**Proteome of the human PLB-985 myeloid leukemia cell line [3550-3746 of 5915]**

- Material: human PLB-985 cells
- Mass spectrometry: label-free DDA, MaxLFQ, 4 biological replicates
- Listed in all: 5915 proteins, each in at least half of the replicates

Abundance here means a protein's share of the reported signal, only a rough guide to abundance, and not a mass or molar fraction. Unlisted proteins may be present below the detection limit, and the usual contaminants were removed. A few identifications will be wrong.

3550. ANAPC2, Anaphase-promoting complex subunit 2 [Q9UJX6]: 20 ppm
3551. PSMB9, Proteasome subunit beta type-9 [P28065]: 20 ppm
3552. PLS1, Plastin-1 [Q14651]: 20 ppm
3553. CDK13, Cyclin-dependent kinase 13 [Q14004]: 20 ppm
3554. COMMD5, COMM domain-containing protein 5 [Q9GZQ3]: 20 ppm
3555. CHMP6, Charged multivesicular body protein 6 [Q96FZ7]: 20 ppm
3556. BST2, Bone marrow stromal antigen 2 [Q10589]: 20 ppm
3557. CAPN7, Calpain-7 [Q9Y6W3]: 20 ppm
3558. UBAC2, Ubiquitin-associated domain-containing protein 2 [Q8NBM4]: 20 ppm
3559. ERCC5, DNA excision repair protein ERCC-5 [P28715]: 20 ppm
3560. CEP85, Centrosomal protein of 85 kDa [Q6P2H3]: 20 ppm
3561. ANLN, Anillin [Q9NQW6]: 20 ppm
3562. CFDP1, Craniofacial development protein 1 [Q9UEE9]: 20 ppm
3563. REEP4, Receptor expression-enhancing protein 4 [Q9H6H4]: 20 ppm
3564. SLC39A11, Zinc transporter ZIP11 [Q8N1S5]: 20 ppm
3565. DNAJC17, DnaJ homolog subfamily C member 17 [Q9NVM6]: 20 ppm
3566. CFAP20, Cilia- and flagella-associated protein 20 [Q9Y6A4]: 20 ppm
3567. C1orf50, Uncharacterized protein C1orf50 [Q9BV19]: 20 ppm
3568. STRN4, Striatin-4 [Q9NRL3]: 20 ppm
3569. OXR1, Oxidation resistance protein 1 [Q8N573]: 20 ppm
3570. IRAK4, Interleukin-1 receptor-associated kinase 4 [Q9NWZ3]: 20 ppm
3571. GOLPH3L, Golgi phosphoprotein 3-like [Q9H4A5]: 20 ppm
3572. FASTKD5, FAST kinase domain-containing protein 5, mitochondrial [Q7L8L6]: 20 ppm
3573. MRM1, rRNA methyltransferase 1, mitochondrial [Q6IN84]: 20 ppm
3574. LSM14B, Protein LSM14 homolog B [Q9BX40]: 20 ppm
3575. LLPH, Protein LLP homolog [Q9BRT6]: 19 ppm
3576. TMEM41B, Transmembrane protein 41B [Q5BJD5]: 19 ppm
3577. AZIN2, Antizyme inhibitor 2 [Q96A70]: 19 ppm
3578. UHRF2, E3 ubiquitin-protein ligase UHRF2 [Q96PU4]: 19 ppm
3579. FASTKD1, FAST kinase domain-containing protein 1, mitochondrial [Q53R41]: 19 ppm
3580. COA4, Cytochrome c oxidase assembly factor 4 homolog, mitochondrial [Q9NYJ1]: 19 ppm
3581. FAM32A, Protein FAM32A [Q9Y421]: 19 ppm
3582. RDH14, Retinol dehydrogenase 14 [Q9HBH5]: 19 ppm
3583. DEGS1, Sphingolipid delta(4)-desaturase DES1 [O15121]: 19 ppm
3584. ANKRD27, Ankyrin repeat domain-containing protein 27 [Q96NW4]: 19 ppm
3585. STING1, Stimulator of interferon genes protein [Q86WV6]: 19 ppm
3586. PYCR3, Pyrroline-5-carboxylate reductase 3 [Q53H96]: 19 ppm
3587. FNTB, Protein farnesyltransferase subunit beta [P49356]: 19 ppm
3588. NR3C1, Glucocorticoid receptor [P04150]: 19 ppm
3589. SLC19A1, Reduced folate transporter [P41440]: 19 ppm
3590. ASRGL1, Isoaspartyl peptidase/L-asparaginase [Q7L266]: 19 ppm
3591. EEF2K, Eukaryotic elongation factor 2 kinase [O00418]: 19 ppm
3592. COG6, Conserved oligomeric Golgi complex subunit 6 [Q9Y2V7]: 19 ppm
3593. TIMM17B, Mitochondrial import inner membrane translocase subunit Tim17-B [O60830]: 19 ppm
3594. PDLIM2, PDZ and LIM domain protein 2 [Q96JY6]: 19 ppm
3595. FBXO6, F-box only protein 6 [Q9NRD1]: 19 ppm
3596. SMG1, Serine/threonine-protein kinase SMG1 [Q96Q15]: 19 ppm
3597. LDAH, Lipid droplet-associated hydrolase [Q9H6V9]: 19 ppm
3598. GOSR1, Golgi SNAP receptor complex member 1 [O95249]: 19 ppm
3599. TFAP4, Transcription factor AP-4 [Q01664]: 19 ppm
3600. DCTN3, Dynactin subunit 3 [O75935]: 19 ppm
3601. RNF181, E3 ubiquitin-protein ligase RNF181 [Q9P0P0]: 19 ppm
3602. CDCA8, Borealin [Q53HL2]: 19 ppm
3603. MPI, Mannose-6-phosphate isomerase [P34949]: 19 ppm
3604. POU2F1, POU domain, class 2, transcription factor 1 [P14859]: 19 ppm
3605. CBS, Cystathionine beta-synthase [P35520]: 19 ppm
3606. TBC1D23, TBC1 domain family member 23 [Q9NUY8]: 19 ppm
3607. MMTAG2, Multiple myeloma tumor-associated protein 2 [Q9BU76]: 19 ppm
3608. TMEM126A, Transmembrane protein 126A [Q9H061]: 19 ppm
3609. JMJD6, Bifunctional arginine demethylase and lysyl-hydroxylase JMJD6 [Q6NYC1]: 19 ppm
3610. TPRKB, EKC/KEOPS complex subunit TPRKB [Q9Y3C4]: 19 ppm
3611. HTRA2, Serine protease HTRA2, mitochondrial [O43464]: 19 ppm
3612. NFXL1, NF-X1-type zinc finger protein NFXL1 [Q6ZNB6]: 19 ppm
3613. LYSMD2, LysM and putative peptidoglycan-binding domain-containing protein 2 [Q8IV50]: 19 ppm
3614. COPS8, COP9 signalosome complex subunit 8 [Q99627]: 19 ppm
3615. DCTN4, Dynactin subunit 4 [Q9UJW0]: 19 ppm
3616. HIGD2A, HIG1 domain family member 2A, mitochondrial [Q9BW72]: 19 ppm
3617. TBC1D9B, TBC1 domain family member 9B [Q66K14]: 19 ppm
3618. PALD1, Paladin [Q9ULE6]: 19 ppm
3619. MVK, Mevalonate kinase [Q03426]: 19 ppm
3620. KHDC4, KH homology domain-containing protein 4 [Q7Z7F0]: 19 ppm
3621. SAMD1, Sterile alpha motif domain-containing protein 1 [Q6SPF0]: 19 ppm
3622. UBE2G1, Ubiquitin-conjugating enzyme E2 G1 [P62253]: 19 ppm
3623. GMFB, Glia maturation factor beta [P60983]: 19 ppm
3624. ARL3, ADP-ribosylation factor-like protein 3 [P36405]: 19 ppm
3625. MAN2A1, Alpha-mannosidase 2 [Q16706]: 19 ppm
3626. PPP4R3B, Serine/threonine-protein phosphatase 4 regulatory subunit 3B [Q5MIZ7]: 19 ppm
3627. CAMK2G, Calcium/calmodulin-dependent protein kinase type II subunit gamma [Q13555]: 19 ppm
3628. QRSL1, Glutamyl-tRNA(Gln) amidotransferase subunit A, mitochondrial [Q9H0R6]: 19 ppm
3629. PIP4K2A, Phosphatidylinositol 5-phosphate 4-kinase type-2 alpha [P48426]: 19 ppm
3630. ATP2C1, Calcium-transporting ATPase type 2C member 1 [P98194]: 19 ppm
3631. FES, Tyrosine-protein kinase Fes/Fps [P07332]: 19 ppm
3632. MED12, Mediator of RNA polymerase II transcription subunit 12 [Q93074]: 19 ppm
3633. TOX4, TOX high mobility group box family member 4 [O94842]: 19 ppm
3634. KIF14, Kinesin-like protein KIF14 [Q15058]: 19 ppm
3635. ROMO1, Reactive oxygen species modulator 1 [P60602]: 19 ppm
3636. DOK1, Docking protein 1 [Q99704]: 19 ppm
3637. PREPL, Prolyl endopeptidase-like [Q4J6C6]: 19 ppm
3638. RSL24D1, Probable ribosome biogenesis protein RLP24 [Q9UHA3]: 19 ppm
3639. NEK7, Serine/threonine-protein kinase Nek7 [Q8TDX7]: 19 ppm
3640. TRAM1, Translocating chain-associated membrane protein 1 [Q15629]: 19 ppm
3641. UBAC1, Ubiquitin-associated domain-containing protein 1 [Q9BSL1]: 19 ppm
3642. PIAS1, E3 SUMO-protein ligase PIAS1 [O75925]: 19 ppm
3643. DNASE2, Deoxyribonuclease-2-alpha [O00115]: 19 ppm
3644. SETD2, Histone-lysine N-methyltransferase SETD2 [Q9BYW2]: 19 ppm
3645. CTPS2, CTP synthase 2 [Q9NRF8]: 19 ppm
3646. RPAP1, RNA polymerase II-associated protein 1 [Q9BWH6]: 18 ppm
3647. COQ7, NADPH-dependent 3-demethoxyubiquinone 3-hydroxylase, mitochondrial [Q99807]: 18 ppm
3648. FBXO22, F-box only protein 22 [Q8NEZ5]: 18 ppm
3649. RGS19, Regulator of G-protein signaling 19 [P49795]: 18 ppm
3650. NCAPG2, Condensin-2 complex subunit G2 [Q86XI2]: 18 ppm
3651. UIMC1, BRCA1-A complex subunit RAP80 [Q96RL1]: 18 ppm
3652. LSM1, U6 snRNA-associated Sm-like protein LSm1 [O15116]: 18 ppm
3653. CIB1, Calcium and integrin-binding protein 1 [Q99828]: 18 ppm
3654. MYO1C, Unconventional myosin-Ic [O00159]: 18 ppm, detected in 3 of 4
3655. ARAF, Serine/threonine-protein kinase A-Raf [P10398]: 18 ppm
3656. CHMP5, Charged multivesicular body protein 5 [Q9NZZ3]: 18 ppm
3657. STK11IP, Serine/threonine-protein kinase 11-interacting protein [Q8N1F8]: 18 ppm
3658. SCCPDH, Saccharopine dehydrogenase-like oxidoreductase [Q8NBX0]: 18 ppm
3659. SYF2, Pre-mRNA-splicing factor SYF2 [O95926]: 18 ppm
3660. FUCA1, Tissue alpha-L-fucosidase [P04066]: 18 ppm
3661. MBD2, Methyl-CpG-binding domain protein 2 [Q9UBB5]: 18 ppm
3662. LTN1, E3 ubiquitin-protein ligase listerin [O94822]: 18 ppm
3663. CHRAC1, Chromatin accessibility complex protein 1 [Q9NRG0]: 18 ppm
3664. TIMM23/TIMM23B, Mitochondrial import inner membrane translocase subunit Tim23 [O14925]: 18 ppm
3665. IL1RAP, Interleukin-1 receptor accessory protein [Q9NPH3]: 18 ppm
3666. GPT2, Alanine aminotransferase 2 [Q8TD30]: 18 ppm
3667. RIPK1, Receptor-interacting serine/threonine-protein kinase 1 [Q13546]: 18 ppm
3668. DNTTIP1, Deoxynucleotidyltransferase terminal-interacting protein 1 [Q9H147]: 18 ppm
3669. EHD4, EH domain-containing protein 4 [Q9H223]: 18 ppm
3670. BAZ2A, Bromodomain adjacent to zinc finger domain protein 2A [Q9UIF9]: 18 ppm
3671. BCKDHB, 2-oxoisovalerate dehydrogenase subunit beta, mitochondrial [P21953]: 18 ppm
3672. ZNF574, Zinc finger protein 574 [Q6ZN55]: 18 ppm
3673. MCRIP1, Mapk-regulated corepressor-interacting protein 1 [C9JLW8]: 18 ppm
3674. LPCAT3, Lysophospholipid acyltransferase 5 [Q6P1A2]: 18 ppm
3675. SLC38A1, Sodium-coupled neutral amino acid symporter 1 [Q9H2H9]: 18 ppm
3676. PLAUR, Urokinase plasminogen activator surface receptor [Q03405]: 18 ppm
3677. PBXIP1, Pre-B-cell leukemia transcription factor-interacting protein 1 [Q96AQ6]: 18 ppm
3678. UBFD1, Ubiquitin domain-containing protein UBFD1 [O14562]: 18 ppm
3679. TRUB1, Pseudouridylate synthase TRUB1 [Q8WWH5]: 18 ppm
3680. ZNHIT2, Zinc finger HIT domain-containing protein 2 [Q9UHR6]: 18 ppm
3681. ELL, RNA polymerase II elongation factor ELL [P55199]: 18 ppm
3682. ZNF281, Zinc finger protein 281 [Q9Y2X9]: 18 ppm
3683. MGME1, Mitochondrial genome maintenance exonuclease 1 [Q9BQP7]: 18 ppm
3684. ZNF148, Zinc finger protein 148 [Q9UQR1]: 18 ppm
3685. CENPV, Centromere protein V [Q7Z7K6]: 18 ppm
3686. MTF2, Metal-response element-binding transcription factor 2 [Q9Y483]: 18 ppm
3687. EIF4E2, Eukaryotic translation initiation factor 4E type 2 [O60573]: 18 ppm
3688. SLC25A20, Mitochondrial carnitine/acylcarnitine carrier protein [O43772]: 18 ppm
3689. MAP2K7, Dual specificity mitogen-activated protein kinase kinase 7 [O14733]: 18 ppm
3690. ARFGAP3, ADP-ribosylation factor GTPase-activating protein 3 [Q9NP61]: 18 ppm
3691. ZNF146, Zinc finger protein OZF [Q15072]: 18 ppm
3692. NSMAF, Protein FAN [Q92636]: 18 ppm
3693. ERCC3, General transcription and DNA repair factor IIH helicase/translocase subunit XPB [P19447]: 18 ppm
3694. RAP2B, Ras-related protein Rap-2b [P61225]: 18 ppm
3695. COG4, Conserved oligomeric Golgi complex subunit 4 [Q9H9E3]: 18 ppm
3696. INPP5B, Type II inositol 1,4,5-trisphosphate 5-phosphatase [P32019]: 18 ppm
3697. MAEA, E3 ubiquitin-protein transferase MAEA [Q7L5Y9]: 18 ppm
3698. PRPF39, Pre-mRNA-processing factor 39 [Q86UA1]: 18 ppm
3699. RPP40, Ribonuclease P protein subunit p40 [O75818]: 18 ppm
3700. GPATCH8, G patch domain-containing protein 8 [Q9UKJ3]: 18 ppm
3701. TXNL4A, Thioredoxin-like protein 4A [P83876]: 18 ppm
3702. LAGE3, EKC/KEOPS complex subunit LAGE3 [Q14657]: 18 ppm
3703. ATP2B1, Plasma membrane calcium-transporting ATPase 1 [P20020]: 18 ppm
3704. PAAF1, Proteasomal ATPase-associated factor 1 [Q9BRP4]: 18 ppm
3705. SLC2A5, Solute carrier family 2, facilitated glucose transporter member 5 [P22732]: 18 ppm
3706. ENO2, Gamma-enolase [P09104]: 18 ppm
3707. LRSAM1, E3 ubiquitin-protein ligase LRSAM1 [Q6UWE0]: 18 ppm
3708. CDK7, Cyclin-dependent kinase 7 [P50613]: 18 ppm
3709. VPS51, Vacuolar protein sorting-associated protein 51 homolog [Q9UID3]: 18 ppm
3710. IGFBP2, Insulin-like growth factor-binding protein 2 [P18065]: 18 ppm
3711. SASS6, Spindle assembly abnormal protein 6 homolog [Q6UVJ0]: 18 ppm
3712. ALKBH2, DNA oxidative demethylase ALKBH2 [Q6NS38]: 18 ppm, detected in 3 of 4
3713. COMMD8, COMM domain-containing protein 8 [Q9NX08]: 18 ppm
3714. ZBTB11, Zinc finger and BTB domain-containing protein 11 [O95625]: 18 ppm
3715. IL18, Interleukin-18 [Q14116]: 17 ppm
3716. ENDOG, Endonuclease G, mitochondrial [Q14249]: 17 ppm
3717. ACOT9, Acyl-coenzyme A thioesterase 9, mitochondrial [Q9Y305]: 17 ppm
3718. DNMBP, Dynamin-binding protein [Q6XZF7]: 17 ppm, detected in 2 of 4
3719. PURA, Transcriptional activator protein Pur-alpha [Q00577]: 17 ppm
3720. GATD1, Glutamine amidotransferase-like class 1 domain-containing protein 1 [Q8NB37]: 17 ppm
3721. VPS45, Vacuolar protein sorting-associated protein 45 [Q9NRW7]: 17 ppm
3722. PPP6R2, Serine/threonine-protein phosphatase 6 regulatory subunit 2 [O75170]: 17 ppm
3723. RFX1, MHC class II regulatory factor RFX1 [P22670]: 17 ppm
3724. GDI1, Rab GDP dissociation inhibitor alpha [P31150]: 17 ppm
3725. TAF6, Transcription initiation factor TFIID subunit 6 [P49848]: 17 ppm
3726. FAM3C, Protein FAM3C [Q92520]: 17 ppm
3727. PI4KB, Phosphatidylinositol 4-kinase beta [Q9UBF8]: 17 ppm
3728. COG3, Conserved oligomeric Golgi complex subunit 3 [Q96JB2]: 17 ppm
3729. CLEC16A, Protein CLEC16A [Q2KHT3]: 17 ppm
3730. MFSD1, Lysosomal dipeptide transporter MFSD1 [Q9H3U5]: 17 ppm
3731. FN1, Fibronectin [P02751]: 17 ppm
3732. IVD, Isovaleryl-CoA dehydrogenase, mitochondrial [P26440]: 17 ppm
3733. XRCC4, DNA repair protein XRCC4 [Q13426]: 17 ppm
3734. TOR1A, Torsin-1A [O14656]: 17 ppm
3735. POLR2D, DNA-directed RNA polymerase II subunit RPB4 [O15514]: 17 ppm
3736. ASMTL, Probable bifunctional dTTP/UTP pyrophosphatase/methyltransferase protein [O95671]: 17 ppm
3737. SMAD2, Mothers against decapentaplegic homolog 2 [Q15796]: 17 ppm
3738. RAPGEF6, Rap guanine nucleotide exchange factor 6 [Q8TEU7]: 17 ppm
3739. ZNF330, Zinc finger protein 330 [Q9Y3S2]: 17 ppm
3740. DDAH2, Putative hydrolase DDAH2 [O95865]: 17 ppm
3741. ACO1, Cytoplasmic aconitate hydratase [P21399]: 17 ppm
3742. MBD4, Methyl-CpG-binding domain protein 4 [O95243]: 17 ppm
3743. RPL26L1, Ribosomal protein uL24-like [Q9UNX3]: 17 ppm, detected in 2 of 4
3744. TAP2, Antigen peptide transporter 2 [Q03519]: 17 ppm
3745. VLDLR, Very low-density lipoprotein receptor [P98155]: 17 ppm
3746. MACROH2A2, Core histone macro-H2A.2 [Q9P0M6]: 17 ppm